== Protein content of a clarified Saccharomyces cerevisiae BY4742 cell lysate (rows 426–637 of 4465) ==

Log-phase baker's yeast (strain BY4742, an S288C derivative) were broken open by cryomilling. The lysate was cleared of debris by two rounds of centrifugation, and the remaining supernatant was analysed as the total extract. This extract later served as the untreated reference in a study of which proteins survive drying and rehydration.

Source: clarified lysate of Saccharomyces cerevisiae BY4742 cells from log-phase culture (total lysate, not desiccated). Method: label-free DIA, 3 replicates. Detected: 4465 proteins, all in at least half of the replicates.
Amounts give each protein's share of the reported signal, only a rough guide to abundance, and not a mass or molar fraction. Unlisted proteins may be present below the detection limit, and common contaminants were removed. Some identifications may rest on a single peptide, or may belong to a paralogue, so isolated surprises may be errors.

  Pre-tRNA-processing protein PTA1 (PTA1); 0.038%
  DNA-directed RNA polymerases I and III subunit RPAC1 (RPC40); 0.038%
  Aspartate aminotransferase, cytoplasmic (AAT2); 0.037%
  Lipoyl synthase, mitochondrial (LIP5); 0.037%
  Ribosome assembly factor MRT4 (MRT4); 0.037%
  Ribose-phosphate pyrophosphokinase 1 (PRS1); 0.037%
  FK506-binding protein 4 (FPR4); 0.037%
  Carboxypeptidase S (CPS1); 0.037%
  26S proteasome regulatory subunit RPN1 (RPN1); 0.037%
  Amidophosphoribosyltransferase (ADE4); 0.036%
  Mannitol dehydrogenase DSF1 (DSF1/MAN2); 0.036%
  Translation machinery-associated protein 22 (TMA22); 0.036%
  Protein phosphatase 2C homolog 3 (PTC3); 0.036%
  Fimbrin (SAC6); 0.036%
  T-complex protein 1 subunit eta (CCT7); 0.036%
  Carbamoyl phosphate synthase arginine-specific large chain (CPA2); 0.035%
  ATPase GET3 (GET3); 0.035%
  RNA-binding protein SRO9 (SRO9); 0.035%
  rRNA biogenesis protein RRP5 (RRP5); 0.035%
  Hexokinase-1 (HXK1); 0.035%
  Proteasome subunit beta type-2 (PUP1); 0.034%
  Proteasome subunit alpha type-1 (SCL1); 0.034%
  DNA-directed RNA polymerase I subunit RPA190 (RPA190); 0.034%
  Transcription elongation factor SPT5 (SPT5); 0.034%
  Eukaryotic translation initiation factor 6 (TIF6); 0.034%
  Homocysteine S-methyltransferase 2 (SAM4); 0.034%
  Vacuolar transporter chaperone complex subunit 4 (VTC4); 0.034%
  Inosine triphosphate pyrophosphatase (HAM1); 0.034%
  Acetolactate synthase small subunit, mitochondrial (ILV6); 0.033%
  25S rRNA (cytosine(2870)-C(5))-methyltransferase (NOP2); 0.033%
  Tyrosine--tRNA ligase, cytoplasmic (TYS1); 0.033%
  Cysteine--tRNA ligase (YNL247W); 0.033%
  ATP-dependent RNA helicase HAS1 (HAS1); 0.033%
  Ornithine aminotransferase (CAR2); 0.033%
  Homocitrate synthase, mitochondrial (LYS21); 0.033%
  La protein homolog (LHP1); 0.033%
  V-type proton ATPase subunit d (VMA6); 0.033%
  GrpE protein homolog, mitochondrial (MGE1); 0.033%
  Pentafunctional AROM polypeptide (ARO1); 0.033%
  Rab GDP-dissociation inhibitor (GDI1); 0.033%
  Hsp90 co-chaperone HCH1 (HCH1); 0.032%
  Alanine/arginine aminopeptidase (AAP1); 0.032%
  Homoisocitrate dehydrogenase, mitochondrial (LYS12); 0.032%
  Adenine phosphoribosyltransferase 1 (APT1); 0.031%
  26S proteasome regulatory subunit 6A (RPT5); 0.031%
  Zinc finger protein GIS2 (GIS2); 0.031%
  Transketolase 2 (TKL2); 0.031%
  Oxysterol-binding protein homolog 4 (KES1); 0.031%
  Uncharacterized protein YKL075C (YKL075C); 0.031%
  DNA-directed RNA polymerase II subunit RPB1 (RPO21); 0.031%
  ATP-dependent RNA helicase DHH1 (DHH1); 0.031%
  NADP-dependent alcohol dehydrogenase 6 (ADH6); 0.031%
  Protoplast secreted protein 2 (PST2); 0.031%
  Aldehyde dehydrogenase 5, mitochondrial (ALD5); 0.031%
  V-type proton ATPase subunit D (VMA8); 0.031%
  Actin-related protein 2/3 complex subunit 5 (ARC15); 0.031%
  Saccharopine dehydrogenase [NADP(+), L-glutamate-forming] (LYS9); 0.031%
  Glucose-6-phosphate 1-epimerase (YMR099C); 0.031%
  D-3-phosphoglycerate dehydrogenase 2 (SER33); 0.031%
  cAMP-dependent protein kinase regulatory subunit (BCY1); 0.031%
  Nicotinamidase (PNC1); 0.03%
  Glucose-6-phosphate 1-dehydrogenase (ZWF1); 0.03%
  Actin-binding protein (ABP1); 0.03%
  Maintenance of telomere capping protein 1 (MTC1); 0.03%
  Alpha,alpha-trehalose-phosphate synthase [UDP-forming] 56 kDa subunit (TPS1); 0.03%
  Glutathione peroxidase-like peroxiredoxin 2 (GPX2); 0.03%
  Proteasome subunit beta type-4 (PRE1); 0.03%
  Clathrin light chain (CLC1); 0.03%
  Large ribosomal subunit protein eL21B (RPL21B); 0.03%
  Ribosome biogenesis protein RPF2 (RPF2); 0.03%
  RNA polymerase II degradation factor 1 (DEF1); 0.03%
  Ubiquitin domain-containing protein DSK2 (DSK2); 0.03%
  Protein kinase MCK1 (MCK1); 0.03%
  Coatomer subunit delta (RET2); 0.03%
  Ribosome biogenesis protein RLP24 (RLP24); 0.029%
  UV excision repair protein RAD23 (RAD23); 0.029%
  Regulation of enolase protein 1 (REE1); 0.029%
  Glucokinase-1 (GLK1); 0.029%
  Glycerol-1-phosphate phosphohydrolase 2 (GPP2); 0.029%
  Ran GTPase-activating protein 1 (RNA1); 0.029%
  NADP-dependent 3-hydroxy acid dehydrogenase (YMR226C); 0.029%
  DNA-directed RNA polymerase I subunit RPA43 (RPA43); 0.029%
  Actin-related protein 2 (ARP2); 0.029%
  Glutaredoxin-1 (GRX1); 0.029%
  26S proteasome regulatory subunit RPN6 (RPN6); 0.029%
  N-terminal acetyltransferase A complex subunit NAT1 (NAT1); 0.029%
  Tubulin-specific chaperone A (RBL2); 0.029%
  ATP-dependent RNA helicase DRS1 (DRS1); 0.028%
  GTP-binding protein YPT1 (YPT1); 0.028%
  ATP-dependent RNA helicase DBP3 (DBP3); 0.028%
  Succinate--CoA ligase [ADP-forming] subunit alpha, mitochondrial (LSC1); 0.028%
  26S proteasome regulatory subunit RPN5 (RPN5); 0.028%
  Nicotinate phosphoribosyltransferase (NPT1); 0.028%
  26S proteasome regulatory subunit RPN2 (RPN2); 0.028%
  Glucan 1,3-beta-glucosidase I/II (EXG1); 0.028%
  Ras-related protein SEC4 (SEC4); 0.028%
  Acetolactate synthase catalytic subunit, mitochondrial (ILV2); 0.027%
  T-complex protein 1 subunit delta (CCT4); 0.027%
  Exportin-1 (CRM1); 0.027%
  Nuclear GTP-binding protein NUG1 (NUG1); 0.027%
  Phosphoglucomutase 1 (PGM1); 0.027%
  Cytokinesis protein 2 (HOF1); 0.027%
  Myosin tail region-interacting protein MTI1 (BBC1); 0.027%
  Fumarate hydratase, mitochondrial (FUM1); 0.027%
  Myosin light chain 1 (MLC1); 0.027%
  DNA-directed RNA polymerase I subunit RPA135 (RPA135); 0.027%
  Small COPII coat GTPase SAR1 (SAR1); 0.027%
  Reduced viability upon starvation protein 161 (RVS161); 0.027%
  S-(hydroxymethyl)glutathione dehydrogenase (SFA1); 0.026%
  Adenosine 5'-monophosphoramidase HNT1 (HNT1); 0.026%
  Actin-related protein 3 (ARP3); 0.026%
  NADPH-dependent aldehyde reductase ARI1 (ARI1); 0.026%
  Glutaredoxin-2 (GRX2); 0.026%
  Vacuolar transporter chaperone 3 complex subunit 3 (VTC3); 0.026%
  Uncharacterized protein YLR257W (YLR257W); 0.026%
  Eukaryotic translation initiation factor eIF-1 (SUI1); 0.026%
  Thioredoxin-1 (TRX1); 0.026%
  H/ACA ribonucleoprotein complex subunit NOP10 (NOP10); 0.026%
  RuvB-like protein 1 (RVB1); 0.026%
  Sedoheptulose 1,7-bisphosphatase (SHB17); 0.026%
  26S proteasome regulatory subunit RPN9 (RPN9); 0.025%
  DNA-directed RNA polymerase II subunit RPB2 (RPB2); 0.025%
  Probable proteasome subunit alpha type-7 (PRE10); 0.025%
  Nucleosome assembly protein (NAP1); 0.025%
  DNA endonuclease SAE2 (SAE2); 0.025%
  Peptidyl-prolyl cis-trans isomerase FPR2 (FPR2); 0.025%
  26S proteasome regulatory subunit RPN10 (RPN10); 0.025%
  Orotate phosphoribosyltransferase 1 (URA5); 0.025%
  6-phosphogluconolactonase 3 (SOL3); 0.025%
  Glucan 1,3-beta-glucosidase (BGL2); 0.025%
  26S proteasome regulatory subunit RPN12 (RPN12); 0.025%
  Protein transport protein SSS1 (SSS1); 0.024%
  Tropomyosin-1 (TPM1); 0.024%
  GTP-binding protein YPT31/YPT8 (YPT31); 0.024%
  DNA-directed RNA polymerases I, II, and III subunit RPABC3 (RPB8); 0.024%
  ATP-dependent DNA helicase CHL1 (CHL1); 0.024%
  NADPH-dependent aldose reductase GRE3 (GRE3); 0.024%
  Ubiquitin-conjugating enzyme E2 13 (UBC13); 0.024%
  S-adenosylmethionine synthase 2 (SAM2); 0.024%
  H/ACA ribonucleoprotein complex subunit CBF5 (CBF5); 0.024%
  Ubiquitin carboxyl-terminal hydrolase 6 (UBP6); 0.024%
  26S proteasome regulatory subunit RPN8 (RPN8); 0.024%
  RuvB-like protein 2 (RVB2); 0.023%
  Twinfilin-1 (TWF1); 0.023%
  60S ribosomal export protein NMD3 (NMD3); 0.023%
  Dihydrolipoyl dehydrogenase, mitochondrial (LPD1); 0.023%
  2-dehydropantoate 2-reductase (PAN5); 0.023%
  13 kDa ribonucleoprotein-associated protein (SNU13); 0.023%
  ATP-dependent RNA helicase DBP5 (DBP5); 0.023%
  Essential nuclear protein 1 (ENP1); 0.023%
  Heat shock protein homolog SSE2 (SSE2); 0.023%
  Dihydroorotase (URA4); 0.023%
  Serine/threonine-protein kinase DBF20 (DBF20); 0.023%
  Non-histone chromosomal protein 6A (NHP6A); 0.023%
  Serine/threonine-protein kinase RIO2 (RIO2); 0.023%
  Glutamine-dependent NAD(+) synthetase (QNS1); 0.023%
  Reduced viability upon starvation protein 167 (RVS167); 0.023%
  Ribosome biogenesis protein NSA2 (NSA2); 0.022%
  Uncharacterized oxidoreductase YNL181W (PBR1); 0.022%
  GPN-loop GTPase 1 (NPA3); 0.022%
  V-type proton ATPase subunit F (VMA7); 0.022%
  Diphthine methyl ester synthase (DPH5); 0.022%
  RNA cytidine acetyltransferase (KRE33); 0.022%
  C-1-tetrahydrofolate synthase, mitochondrial (MIS1); 0.022%
  Adenylyl cyclase-associated protein (SRV2); 0.022%
  Protein phosphatase PP2A regulatory subunit A (TPD3); 0.022%
  Nuclear cap-binding protein subunit 2 (CBC2); 0.022%
  Superoxide dismutase [Mn], mitochondrial (SOD2); 0.021%
  Multifunctional tryptophan biosynthesis protein (TRP3); 0.021%
  Glutathione peroxidase-like peroxiredoxin HYR1 (HYR1); 0.021%
  Trehalose synthase complex regulatory subunit TPS3 (TPS3); 0.021%
  Replication factor C subunit 2 (RFC2); 0.021%
  Methylenetetrahydrofolate dehydrogenase [NAD(+)] (MTD1); 0.021%
  Superoxide dismutase 1 copper chaperone (CCS1); 0.021%
  Nucleolar protein 4 (NOP4); 0.021%
  Phosphoglucomutase 2 (PGM2); 0.021%
  Ran-specific GTPase-activating protein 1 (YRB1); 0.021%
  Acyl carrier protein, mitochondrial (ACP1); 0.021%
  Proliferating cell nuclear antigen (POL30); 0.021%
  Uncharacterized protein MRP8 (MRP8); 0.021%
  Translation initiation factor eIF2B subunit beta (GCD7); 0.021%
  Uncharacterized protein YMR315W (YMR315W); 0.021%
  Cell division control protein 12 (CDC12); 0.021%
  Glycerol-3-phosphate dehydrogenase [NAD(+)] 2, mitochondrial (GPD2); 0.021%
  Periodic tryptophan protein 1 (PWP1); 0.02%
  LSM complex subunit LSM5 (LSM5); 0.02%
  NGG1-interacting factor 3 (NIF3); 0.02%
  Methylthioribose-1-phosphate isomerase (MRI1); 0.02%
  H/ACA ribonucleoprotein complex subunit GAR1 (GAR1); 0.02%
  Peptidyl-prolyl cis-trans isomerase ESS1 (ESS1); 0.02%
  Ribosome biogenesis protein BRX1 (BRX1); 0.02%
  Protein SPA2 (SPA2); 0.02%
  Threonine dehydratase, mitochondrial (ILV1); 0.02%
  Large subunit GTPase 1 (LSG1); 0.02%
  Ribosome-interacting GTPase 2 (RBG2); 0.02%
  Putative glucokinase-2 (EMI2); 0.02%
  Prefoldin subunit 3 (PAC10); 0.02%
  Calmodulin (CMD1); 0.02%
  Intermembrane lipid transfer protein VPS13 (VPS13); 0.02%
  EH domain-containing and endocytosis protein 1 (EDE1); 0.02%
  Ribosome biogenesis protein ERB1 (ERB1); 0.02%
  ADP-ribosylation factor guanine nucleotide-exchange factor SEC7 (SEC7); 0.019%
  Synaptobrevin homolog YKT6 (YKT6); 0.019%
  Translation machinery-associated protein 46 (TMA46); 0.019%
  Citrate synthase, mitochondrial (CIT1); 0.019%
  Argininosuccinate lyase (ARG4); 0.019%
  GTP-binding protein RHO1 (RHO1); 0.019%
  Cytochrome c peroxidase, mitochondrial (CCP1); 0.019%
  Hsp90 co-chaperone AHA1 (AHA1); 0.019%
  V-type proton ATPase subunit a, vacuolar isoform (VPH1); 0.019%
  ADP-ribosylation factor GTPase-activating protein GLO3 (GLO3); 0.019%
  Protein YGP1 (YGP1); 0.019%